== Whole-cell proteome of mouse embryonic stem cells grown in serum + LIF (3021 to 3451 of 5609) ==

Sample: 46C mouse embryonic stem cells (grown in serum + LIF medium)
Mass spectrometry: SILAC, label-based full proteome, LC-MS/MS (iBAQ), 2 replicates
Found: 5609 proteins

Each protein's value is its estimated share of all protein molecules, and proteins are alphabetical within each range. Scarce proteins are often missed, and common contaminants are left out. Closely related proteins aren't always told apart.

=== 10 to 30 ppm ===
Aars2 [Q14CH7]; Abhd10 [Q6PE15]; Abi2 [P62484]; Acad8 [Q9D7B6]; Acadvl [P50544]; Acd [Q5EE38]; Acss2 [Q9QXG4]; Afg3l1 [Q920A7]; Agfg1 [Q8K2K6]; Agpat2 [Q8K3K7]; Agpat4 [Q8K4X7]; Ahsa2 [Q8N9S3]; Ajuba [Q91XC0]; Ak1 [Q9R0Y5]; Akap8l [Q9R0L7]; Akr1e2 [Q9DCT1]; Akt2 [Q60823]; Aldh1b1/Aldh1a2 [Q9CZS1]; Aldh3a2 [P47740]; Aldh5a1 [Q8BWF0]; Alg5 [Q9DB25].
Alkbh2 [Q6P6J4]; Amdhd2 [Q8JZV7]; Anapc4 [Q91W96]; Ankrd28 [Q505D1]; Arhgap17 [Q3UIA2]; Arl15 [Q8BGR6]; Armt1 [A6H630]; Arpc5l [Q9D898]; Ascc2 [Q91WR3]; Atad2 [Q8CDM1]; Atg4b [Q8BGE6]; Atg5 [Q99J83]; Atpaf2 [Q91YY4]; Atrx [Q61687]; Aven [Q9D9K3]; Baiap2 [Q8BKX1]; Banp [Q8VBU8]; Bbc3 [Q99ML1]; Bckdk [O55028]; Bclaf3 [A2AG58]; Bdh1 [Q80XN0].
Bhmt [O35490]; Bicral [Q8CHH5]; Bin2 [D3Z6Q9]; Birc6 [O88738]; Bri3bp [Q8BXV2]; Brms1l [Q3U1T3]; Calb2 [Q08331]; Calcoco1 [Q8CGU1]; Cand2 [Q6ZQ73]; Casp6 [O08738]; Cbl [P22682]; Cbr3 [Q8K354]; Ccdc134 [Q8C7V8]; Ccdc86 [Q9JJ89]; Ccdc90b [Q8C3X2]; Cchcr1 [Q8K2I2]; Ccnb2 [P30276]; Ccnk [O88874]; Cdc42bpa [Q3UU96]; Cdc42bpb [Q7TT50]; Cdk5 [P49615].
Cenpu [Q8C4M7]; Cenpv [Q9CXS4]; Cep57 [Q8CEE0]; Cers6 [Q8C172]; Cfap418 [Q3UJP5]; Chd1l [Q9CXF7]; Chlsn [Q9CXL3]; Chmp2b [Q8BJF9]; Chmp4c [Q9D7F7]; Cirbp [P60824]; Cit [P49025]; Clgn [P52194]; Cmtr1 [Q9DBC3]; Cnot2 [Q8C5L3]; Cnpy3 [Q9DAU1]; Cntrob [Q8CB62]; Coasy [Q9DBL7]; Coq3 [Q8BMS4]; Coq7 [P97478]; Cpt1a [P97742]; Creld1 [Q91XD7].
Crtap [Q9CYD3]; Cryzl1 [Q921W4]; Cstf2t [Q8C7E9]; Ctps2 [P70303]; Ctsb [P10605]; Ctu2 [Q3U308]; Cuedc2 [Q9CXX9]; Cul3 [Q9JLV5]; Cwc25 [Q9DBF7]; Cwf19l2 [Q8BG79]; Dbi [P31786]; Dcp1a [Q91YD3]; Dcp2 [Q9CYC6]; Dhrs7b [Q99J47]; Diaph2 [O70566]; Dicer1 [Q8R418]; Dph6 [Q9CQ28]; Drap1 [Q9D6N5]; Dsn1 [Q9CYC5]; Eci2/Eci3 [Q9WUR2]; Ect2 [Q07139].
Edc3 [Q8K2D3]; Eef1akmt4/Eef1akmt4-Ece2 [P0DPE0]; Eef2kmt [Q3UZW7]; Eif2ak2 [Q03963]; Elp4 [Q9ER73]; Elp6 [Q8BK75]; Emc7 [Q9EP72]; Engase [Q8BX80]; Enox1 [Q8BHR2]; Ephx2 [P34914]; Epn2 [Q8CHU3]; Ercc1 [P07903]; Ercc3 [P49135]; Espl1 [P60330]; Etnk1 [Q9D4V0]; Etv5 [Q9CXC9]; Exoc4 [O35382]; Exoc5 [Q3TPX4]; F11r [O88792]; FAM120A [Q6A0A9]; Fam241b [Q9D882].
Fam76a [Q922G2]; Fam76b [Q80XP8]; Fam91a1 [Q3UVG3]; Fastkd2 [Q922E6]; Fbxl20 [Q9CZV8]; Fbxw8 [Q8BIA4]; Fignl1 [Q8BPY9]; Fkbp15 [Q6P9Q6]; Flot1 [O08917]; Fnbp1l [Q8K012]; Fnbp4 [Q6ZQ03]; Gabpb2 [P81069]; Galnt1 [O08912]; Gatd1 [Q8BFQ8]; Gclc [P97494]; Gfpt1 [P47856]; Gigyf1 [Q99MR1]; Gnai3 [Q9DC51]; Gnpnat1 [Q9JK38]; Golga7 [Q91W53]; Gpaa1 [Q9WTK3].
Grb10 [Q60760]; Grpel2 [O88396]; Gsn [P13020]; Gstk1 [Q9DCM2]; Gstm5 [P48774]; Gtf3c4 [Q8BMQ2]; Gys1 [Q9Z1E4]; Haus7 [Q8BKT8]; Hdhd2 [Q3UGR5]; Hexa [P29416]; Hif1an [Q8BLR9]; Hm13 [Q9D8V0]; Hmg20a [Q9DC33]; Hmga1 [P17095]; Hook2 [Q7TMK6]; Hpcal1 [P62748]; Hpdl [Q8K248]; Htra2 [Q9JIY5]; Ina [P46660]; Ing5 [Q9D8Y8]; Inpp5f [Q8CDA1].
Inppl1 [Q6P549]; Ints9 [Q8K114]; Ipo11 [Q8K2V6]; Iqcb1 [Q8BP00]; Isoc2a [P85094]; Itga3 [Q62470]; Itga5 [P11688]; Iws1 [Q8C1D8]; Khdc3 [Q9CWU5]; Kif15 [Q6P9L6]; Kif20b [Q80WE4]; Kifbp [Q6ZPU9]; Kin [Q8K339]; Klc2 [O88448]; Klf3 [Q60980]; Klhdc4 [Q921I2]; Krt7 [Q9DCV7]; Kyat3 [Q71RI9]; Ldlr [P35951]; Lefty1/Lefty2 [Q64280]; Lemd3 [Q9WU40].
Ltn1 [Q6A009]; Ly75 [Q60767]; Macroh2a2 [Q8CCK0]; Maged1 [Q9QYH6]; Man2a1 [P27046]; Map4k5 [Q8BPM2]; Marchf5 [Q3KNM2]; Marcks [P26645]; Mccc1 [Q99MR8]; Mcl1 [P97287]; Me1 [P06801]; Med10 [Q9CXU0]; Med15 [Q924H2]; Med22 [Q62276]; Melk [Q61846]; Mepce [Q8K3A9]; Mettl14 [Q3UIK4]; Mgmt [P26187]; Mia3 [Q8BI84]; Mier1 [Q5UAK0]; Mlh1 [Q9JK91].
Mme [Q61391]; Morc2a [Q69ZX6]; Mpc2 [Q9D023]; Mphosph6 [Q9D1Q1]; Mrpl23 [O35972]; Mrpl28 [Q9D1B9]; Mrpl38 [Q8K2M0]; Mrpl55 [Q9CZ83]; Mrps15 [Q9DC71]; Mrps2 [Q924T2]; Msi1 [Q61474]; Myo18a [Q9JMH9]; Myo5a [Q99104]; Naa35 [Q6PHQ8]; Nagk [Q9QZ08]; Naxd [Q9CZ42]; Nbr1 [P97432]; Nceh1 [Q8BLF1]; Nckap1 [P28660]; Ncoa5 [Q91W39]; Ndufa7 [Q9Z1P6].
Ndufa9 [Q9DC69]; Ndufs7 [Q9DC70]; Nelfa [Q8BG30]; Nelfe [P19426]; Niban1 [Q3UW53]; Nmral1 [Q8K2T1]; Nnt [Q61941]; Noct [O35710]; Nol8 [Q3UHX0]; Nqo2 [Q9JI75]; Nr0b1 [Q61066]; Nsmce1 [Q9D720]; Nt5c2 [Q3V1L4]; Nup188 [Q6ZQH8]; Orc6 [Q9WUJ8]; Osbp [Q3B7Z2]; Osbpl9 [A2A8Z1]; P3h1 [Q3V1T4]; Pafah1b2 [Q61206]; Pafah1b3 [Q61205]; Pak1 [O88643].
Palld [Q9ET54]; Palm [Q9Z0P4]; Palm3 [A2TJV2]; Parvb [Q9ES46]; Patl1 [Q3TC46]; Pbrm1 [Q8BSQ9]; Pcca [Q91ZA3]; Pcgf6 [Q99NA9]; Pcnt [P48725]; Pdcd2l [Q8C5N5]; Pdcl [Q9DBX2]; Pdk1 [Q8BFP9]; Pdlim5 [Q8CI51]; Pdxk [Q8K183]; Pecam1 [Q08481]; Pi4kb [Q8BKC8]; Pick1 [Q62083]; Pigs [Q6PD26]; Pigt [Q8BXQ2]; Pik3c3 [Q6PF93]; Pip4p1 [Q3TWL2].
Pir [Q9D711]; Plbd2 [Q3TCN2]; Plcd1 [Q8R3B1]; Plcg2 [Q8CIH5]; Plod2 [Q9R0B9]; Pls3 [Q99K51]; Pmf1 [Q9CPV5]; Pofut2 [Q8VHI3]; Polr1g [Q76KJ5]; Polr3b [P59470]; Polr3c [Q9D483]; Polr3d [Q91WD1]; Pou2f1 [P25425]; Ppil2 [Q9D787]; Ppp1r2 [Q9DCL8]; Ppp2r5a [Q6PD03]; Ppp3ca [P63328]; Ppp4r1 [Q8K2V1]; Prmt6 [Q6NZB1]; Psme2 [P97372]; Psme4 [Q5SSW2].
Pten [O08586]; Ptges2 [Q8BWM0]; Ptgfrn [Q9WV91]; Ptk2 [P34152]; Pum2 [Q80U58]; Pxn [Q8VI36]; Q3TTL0 (Uncharacterized protein C3orf38 homolog); Q5XFZ0 (UPF0711 protein C18orf21 homolog); Q6PIU9 (Uncharacterized protein FLJ45252 homolog); Q91V76 (Ester hydrolase C11orf54 homolog); Rab11fip1 [Q9D620]; Rab5a [Q9CQD1]; Rabac1 [Q9Z0S9]; Rai14 [Q9EP71]; Ralb [Q9JIW9]; Ralgapa1 [Q6GYP7]; Ranbp9 [P69566]; Rbm3 [O89086]; Rbp1 [Q00915]; Reps1 [O54916]; Rheb [Q921J2].
Rhog [P84096]; Rimoc1 [Q8BR90]; Rmdn3 [Q3UJU9]; Rmi2 [Q3UPE3]; Rnf17 [Q99MV7]; Rnf20 [Q5DTM8]; Rnf220 [Q6PDX6]; Rock2 [P70336]; Rpap1 [Q80TE0]; Rpap2 [Q8VC34]; Rpe [Q8VEE0]; Rps6kb1 [Q8BSK8]; Rptor [Q8K4Q0]; Rsbn1 [Q80T69]; Rtf2 [Q99K95]; Sap30bp [Q02614]; Scaf8 [Q6DID3]; Scamp3 [O35609]; Sdc4 [O35988]; Sec14l1 [A8Y5H7]; Sec24a [Q3U2P1].
Setd6 [Q9CWY3]; Setdb1 [O88974]; Sfxn3 [Q91V61]; Sgo2a [Q7TSY8]; Sh3bp1 [P55194]; Shc1 [P98083]; Sirt2 [Q8VDQ8]; Skp2 [Q9Z0Z3]; Skt [A2AQ25]; Slc25a11 [Q9CR62]; Slc25a15 [Q9WVD5]; Slc35f2 [Q7TML3]; Slc44a2 [Q8BY89]; Slc7a6os [Q7TPE5]; Slk [O54988]; Slu7 [Q8BHJ9]; Smad2 [Q62432]; Smpd4 [Q6ZPR5]; Smyd3 [Q9CWR2]; Snx18 [Q91ZR2]; Snx30 [Q8CE50].
Sord [Q64442]; Sp1 [O89090]; Sparc [P07214]; Srbd1 [Q497V5]; Ssx2ip [Q8VC66]; Stam [P70297]; Stat1 [P42225]; Stx5 [Q8K1E0]; Stxbp2 [Q64324]; Syngr1 [O55100]; Tada3 [Q8R0L9]; Taf5 [Q8C092]; Taf5l [Q91WQ5]; Taf6 [Q62311]; Taf8 [Q9EQH4]; Tasor [Q69ZR9]; Tbc1d23 [Q8K0F1]; Tbk1 [Q9WUN2]; Tcl1a [P56280]; Tent4b [Q68ED3]; Tex10 [Q3URQ0].
Tex30 [Q3TUU5]; Tfap2c [Q61312]; Tfdp1 [Q08639]; Tfip11 [Q9ERA6]; Tgm2 [P21981]; Timmdc1 [Q8BUY5]; Tmem201 [A2A8U2]; Tmem263 [Q9DAM7]; Tmem87a [Q8BXN9]; Tnpo3 [Q6P2B1]; Tox4 [Q8BU11]; Tp53rkb [Q99PW4]; Tpmt [O55060]; Trappc13 [Q3TIR1]; Trappc6b [Q9D289]; Trim6 [Q8BGE7]; Trmt1l [A2RSY6]; Ttc33 [Q9D6K7]; Ttk [P35761]; Tubgcp2 [Q921G8]; Ulk1 [O70405].
Ung [P97931]; Usp47 [Q8BY87]; Utp23 [Q9CX11]; Utp25 [Q8BTT6]; Virma [A2AIV2]; Vps16 [Q920Q4]; Vps26c [O35075]; Vps33a [Q9D2N9]; Vps33b [P59016]; Vps45 [P97390]; Vps4b [P46467]; Vps52 [Q8C754]; Vps72 [Q62481]; Vwa5a [Q99KC8]; Washc4 [Q3UMB9]; Wdr33 [Q8K4P0]; Wdr45 [Q91VM3]; Xpnpep3 [B7ZMP1]; Yars2 [Q8BYL4]; Yipf5 [Q9EQQ2]; Ylpm1 [Q9R0I7].
Yy1 [Q00899]; Zc3h14 [Q8BJ05]; Zc3h18 [Q0P678]; Zc3hav1l [Q8BFR1]; Zcchc8 [Q9CYA6]; Zmat3 [O54836]; Znf326 [O88291]; Znf568 [E9PYI1]; Znf598 [Q80YR4]; Znf638 [Q61464]; Znhit6 [Q3UFB2].